**ARHGDIA, Rho GDP-dissociation inhibitor 1 in Felis catus**

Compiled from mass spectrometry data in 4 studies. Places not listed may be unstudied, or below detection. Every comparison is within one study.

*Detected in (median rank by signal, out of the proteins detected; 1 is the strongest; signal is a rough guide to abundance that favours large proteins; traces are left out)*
oocytes | rank 320 of 3200 (1 study)
renal cortex | rank 340 of 2600 (1 study)
renal medulla | rank 370 of 2400 (1 study)
brain | rank 420 of 1300 (1 study)
blood serum | rank 540 of 1600 (1 study)